# vesicle-fusing ATPase (VPS4A), Chlorocebus sabaeus [A0A0D9QVU0]

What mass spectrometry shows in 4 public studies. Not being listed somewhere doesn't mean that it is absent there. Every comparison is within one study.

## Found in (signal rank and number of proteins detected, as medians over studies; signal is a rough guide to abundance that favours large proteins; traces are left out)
Vero E6 cells (Chlorocebus sabaeus with Severe acute respiratory syndrome coronavirus 2)  rank 980 of 4400 (3 studies, 750 to 2300)
COS-7 cells  rank 2500 of 7900 (1 study)
Vero E6 cells  rank 2300 of 5100 (2 studies, 2100 to 2400)